NP_001026007.2 (small ribosomal subunit protein uS3), Gallus gallus

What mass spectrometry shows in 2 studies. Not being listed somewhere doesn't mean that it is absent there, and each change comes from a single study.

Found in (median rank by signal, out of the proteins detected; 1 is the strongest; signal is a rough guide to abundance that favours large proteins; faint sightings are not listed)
- DF-1 cells; #54 of 2800 (1 study)
- DF-1 cells (Gallus gallus with Infectious bursal disease virus); #59 of 2900 (1 study)
- upper beak epithelium; #290 of 1500 (1 study)
- egg tooth; #290 of 1400 (1 study)